RNF213 (Ring finger protein 213), Chlorocebus sabaeus

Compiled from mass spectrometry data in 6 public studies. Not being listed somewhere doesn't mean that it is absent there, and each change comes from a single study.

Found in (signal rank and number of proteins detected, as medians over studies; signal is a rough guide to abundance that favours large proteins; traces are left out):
  Vero E6 cells  no. 85 of 5100 (2 studies, 53 to 120)
  Vero E6 cells (Chlorocebus sabaeus with Severe acute respiratory syndrome coronavirus 2)  no. 170 of 4300 (4 studies, 60 to 330)
  COS-7 cells  no. 2200 of 7900 (1 study)

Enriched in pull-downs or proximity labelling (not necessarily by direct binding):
  anti-GFP pull-downs from transfected COS7 cells | GFP-Rac1 Q61L pull-down vs GFP alone | 30-fold (n=3)
  anti-GFP pull-downs from transfected COS7 cells | GFP-Rac1 P29S/Q61L pull-down vs GFP alone | 12-fold (n=3)